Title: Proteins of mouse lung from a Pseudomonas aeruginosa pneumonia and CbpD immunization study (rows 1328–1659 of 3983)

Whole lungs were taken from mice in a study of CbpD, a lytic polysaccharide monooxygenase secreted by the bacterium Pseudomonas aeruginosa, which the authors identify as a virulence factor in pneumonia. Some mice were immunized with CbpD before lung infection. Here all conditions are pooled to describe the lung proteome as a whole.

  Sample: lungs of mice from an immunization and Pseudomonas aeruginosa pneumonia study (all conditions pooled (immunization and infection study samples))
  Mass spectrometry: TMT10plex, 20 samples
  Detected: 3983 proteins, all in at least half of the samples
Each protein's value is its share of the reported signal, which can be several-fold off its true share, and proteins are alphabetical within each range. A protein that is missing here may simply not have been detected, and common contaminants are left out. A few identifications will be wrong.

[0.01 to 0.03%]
Ablim1 [Q8K4G5]; Acad9 [Q8JZN5]; Acp1 [Q9D358]; Acss2 [Q9QXG4]; Actr1b [Q8R5C5]; Adpgk [Q8VDL4]; Adrm1 [Q9JKV1]; Ago1 [Q8CJG1]; Aimp1 [P31230]; Akap8 [Q9DBR0]; Akr1c13 [Q8VC28]; Akt1 [P31750]; Aldh3a1 [P47739]; Aldh3a2 [P47740]; Aldh5a1 [Q8BWF0]; Alox15 [P39654]; Anp32b [Q9EST5]; Ap1m1 [P35585]; Apoa2 [P09813]; Arap1 [Q4LDD4]; Arpc1a [Q9R0Q6]; Asph [Q8BSY0]; Atg4b [Q8BGE6]; Atp2a1 [Q8R429]; Atp2b1 [G5E829]; Atp5po [Q9DB20]; Atp6v1h [Q8BVE3].
Auh [Q9JLZ3]; Bag5 [Q8CI32]; Bphl [Q8R164]; Btd [Q8CIF4]; Bub3 [Q9WVA3]; Bud31 [Q6PGH1]; C1qbp [O35658]; C1ra/C1rb [Q8CG16]; C2 [P21180]; C6 [E9Q6D8]; Ca8 [P28651]; Cad [B2RQC6]; Caskin2 [Q8VHK1]; Cbx3 [P23198]; Ccdc124 [Q9D8X2]; Ccdc25 [Q78PG9]; Cd177 [Q8R2S8]; Celf2 [Q9Z0H4]; Chd4 [Q6PDQ2]; Chid1 [Q922Q9]; Chmp2a [Q9DB34]; Chordc1 [Q9D1P4]; Ciapin1 [Q8WTY4]; Cirbp [P60824]; Ckmt1 [P30275]; Clip2 [Q9Z0H8]; Cmas [Q99KK2].
Cnpy3 [Q9DAU1]; Col4a2 [P08122]; Col6a2 [Q02788]; Colgalt1 [Q8K297]; Cpne3 [Q8BT60]; Cps1 [Q8C196]; Cpsf7 [Q8BTV2]; Crip1 [P63254]; Crot [Q9DC50]; Csnk1a1 [Q8BK63]; Csrp3 [P50462]; Ctnnb1 [Q02248]; Ctsa [P16675]; Ctsg [P28293]; Ctss [O70370]; Cul3 [Q9JLV5]; Cyb5a [P56395]; Cybb [Q61093]; Cygb [Q9CX80]; Cyth3 [O08967]; Czib [Q8BHG2]; Dab2 [P98078]; Dctn1 [O08788]; Dctn4 [Q8CBY8]; Ddost [O54734]; Ddx17 [Q501J6]; Ddx21 [Q9JIK5].
Dek [Q7TNV0]; Dhdh [Q9DBB8]; Dhfr [P00375]; Dkc1 [Q9ESX5]; Dmtn [Q9WV69]; Dnah17 [Q69Z23]; Dnaja1 [P63037]; Dpp7 [Q9ET22]; Dynlt1 [P51807]; Eif2a [Q8BJW6]; Eif3d [O70194]; Eif3e [P60229]; Eif3h [Q91WK2]; Eif5b [Q05D44]; Eif6 [O55135]; Elane [Q3UP87]; Eml4 [Q3UMY5]; Ephx2 [P34914]; Epn2 [Q8CHU3]; Esyt2 [Q3TZZ7]; F5 [O88783]; Fam107b [Q3TGF2]; Fbp2 [P70695]; Fggy [A2AJL3]; Fkbp9 [Q9Z247]; G3bp1 [P97855]; G3bp2 [P97379].
Galk1 [Q9R0N0]; Get3 [O54984]; Gfm1 [Q8K0D5]; Glg1 [Q61543]; Gm14744 [B1AVU4]; Gm2a [Q60648]; Gmpr2 [Q99L27]; Gna13 [P27601]; Gnpda1 [O88958]; Gnpda2 [Q9CRC9]; Golgb1 [E9PVZ8]; Gsk3a [Q2NL51]; H2-Ab1 [P01921]; H2-K1 [P01901]; Hagh [Q99KB8]; Hdac1 [O09106]; Hgs [Q99LI8]; Hint1 [P70349]; Hk2 [O08528]; Hmgcl [P38060]; Hmgcs1 [Q8JZK9]; Hnrnph1 [O35737]; Hsd17b8 [P50171]; Hspa2 [P17156]; Hyi [Q8R1F5]; Iah1 [Q9DB29]; Ifi47 [Q61635].
Ifit1 [Q64282]; Ighg/Ighg2a [P01863]; Ighv1-42 [A0A075B5V6]; Igkv8-30 [A0A140T8M3]; Il16 [O54824]; Ipo7 [Q9EPL8]; Isg15 [Q64339]; Ist1 [Q9CX00]; Itpa [Q9D892]; Kank3 [Q9Z1P7]; Klc1 [O88447]; Kng2 [Q6S9I3]; Kpna4 [O35343]; Lama2 [Q60675]; Lasp1 [Q61792]; Ldb3 [Q9JKS4]; Letm1 [Q9Z2I0]; Lgalsl [Q8VED9]; Lims1 [Q99JW4]; Lims2 [Q91XD2]; Llgl2 [Q3TJ91]; Lonp1 [Q8CGK3]; Lrg1 [Q91XL1]; Lrrfip2 [Q91WK0]; Lxn [P70202]; Lypla1 [P97823]; Magoh/Magohb [P61327].
Man2c1 [Q91W89]; Maob [Q8BW75]; Mapre3 [Q6PER3]; Matr3 [Q8K310]; Mccc1 [Q99MR8]; Mecr [Q9DCS3]; Memo1 [Q91VH6]; Metap2 [O08663]; Mov10 [P23249]; Mrc1 [Q61830]; Mup2 [P11589]; Myg1 [Q9JK81]; Myl1 [P05977]; Nae1 [Q8VBW6]; Naga [Q9QWR8]; Nck1 [Q99M51]; Nckap1 [P28660]; Ndufs1 [Q91VD9]; Niban1 [Q3UW53]; Nif3l1 [Q9EQ80]; Nipsnap2 [O55126]; Nisch [Q80TM9]; Npc2 [Q9Z0J0]; Npepl1 [Q6NSR8]; Nt5dc1 [Q8C5P5]; Nudt3 [Q9JI46]; Nudt5 [Q9JKX6].
P01638 (Ig kappa chain V-V region L6); P01645 (Ig kappa chain V-V region HP 93G7); Pabpc4 [Q6PHQ9]; Padi4 [Q9Z183]; Paox [Q8C0L6]; Papss1 [Q60967]; Parp1 [P11103]; Pcbd2 [Q9CZL5]; Pck2 [Q8BH04]; Pcyox1 [Q9CQF9]; Pcyt2 [Q922E4]; Pdap1 [Q3UHX2]; Pdcd5 [P56812]; Pde5a [Q8CG03]; Pdpr [Q7TSQ8]; Pfdn5 [Q9WU28]; Pfkfb2 [P70265]; Pglyrp1 [O88593]; Pgm3 [Q9CYR6]; Picalm [Q7M6Y3]; Pip4k2a [O70172]; Pkn1 [P70268]; Plbd2 [Q3TCN2]; Pld4 [Q8BG07]; Plin3 [Q9DBG5]; Plpbp [Q9Z2Y8]; Pltp [P55065].
Podxl [Q9R0M4]; Poglut1 [Q8BYB9]; Polr2a [P08775]; Pon3 [Q62087]; Ppm1a [P49443]; Ppp1cc [P63087]; Ppp1r12b [Q8BG95]; Ppp1r14a [Q91VC7]; Ppp1r2 [Q9DCL8]; Ppp2cb [P62715]; Prdx4 [O08807]; Prkaca [P05132]; Prkag1 [O54950]; Prkar2b [P31324]; Prkg1 [P0C605]; Prtn3 [Q61096]; Psmd4 [O35226]; Psmd6 [Q99JI4]; Psmd7 [P26516]; Psme3 [P61290]; Ptk7 [Q8BKG3]; Ptma [P26350]; Ptms [Q9D0J8]; Ptpn1 [P35821]; Q91V76 (Ester hydrolase C11orf54 homolog); Qars1 [Q8BML9]; Qdpr [Q8BVI4].
Rab18 [P35293]; Rab5b [P61021]; Rab5c [P35278]; Rad23b [P54728]; Rbp4 [Q00724]; Rbpms [Q9WVB0]; Rpia [P47968]; Rpl10/Rpl10l [Q6ZWV3]; Rpl19 [P84099]; Rpl22 [P67984]; Rpl30 [P62889]; Rpl35 [Q6ZWV7]; Rpl8 [P62918]; Rplp1 [P47955]; Rprd1b [Q9CSU0]; Rps14 [P62264]; Rps15a [P62245]; Rras2 [P62071]; Rrm1 [P07742]; RTRAF [Q9CQE8]; Saa4 [P31532]; Safb [D3YXK2]; Scel [Q9EQG3]; Scly [Q9JLI6]; Scpep1 [Q920A5]; Sec16a [E9QAT4]; Sephs1 [Q8BH69].
Serpina1a [P07758]; Serpina3g [Q5I2A0]; Serpinb3a [G3X9V8]; Serpine1 [P22777]; Sf3a3 [Q9D554]; Sh3bgrl3 [Q91VW3]; Sh3gl1 [Q62419]; Shank3 [Q4ACU6]; Shmt2 [Q9CZN7]; Shtn1 [Q8K2Q9]; Skap2 [Q3UND0]; Smap1 [Q91VZ6]; Smarcc2 [Q6PDG5]; Smyd5 [Q3TYX3]; Snca [O55042]; Snrpb/Snrpn [P27048]; Snrpd2 [P62317]; Snx12 [O70493]; Srsf10 [Q9R0U0]; Srsf2 [Q62093]; Srsf5 [O35326]; Ssr1 [Q9CY50]; Stard10 [Q9JMD3]; Stat3 [P42227]; Stat5b/Stat5a [P42232]; Stk4 [Q9JI11]; Stom [P54116].
Stt3a [P46978]; Stx12 [Q9ER00]; Stx7 [O70439]; Sugt1 [Q9CX34]; Syk [P48025]; Synj1 [Q8CHC4]; Tbl1x [Q9QXE7]; Tcn2 [O88968]; Tgtp1/Tgtp2 [Q62293]; Thrap3 [Q569Z6]; Tiprl [Q8BH58]; Tmsb4x [P20065]; Tnni3 [P48787]; Tpk1 [Q9R0M5]; Tpp1 [O89023]; Trim28 [Q62318]; Trip10 [Q8CJ53]; Tubb6 [Q922F4]; Twf1 [Q91YR1]; Txndc17 [Q9CQM5]; Uap1 [Q91YN5]; Ube2g1 [P62254]; Ube2k [P61087]; Ubxn1 [Q922Y1]; Uchl3/Uchl4 [Q9JKB1]; Ufd1 [P70362]; Uqcrfs1 [Q9CR68].
Usp47 [Q8BY87]; Vapb [Q9QY76]; Vdac2 [Q60930]; Vps26a [P40336]; Wasl [Q91YD9]; Wipf1 [Q8K1I7]; Wnk1 [P83741]; Zc3h15 [Q3TIV5].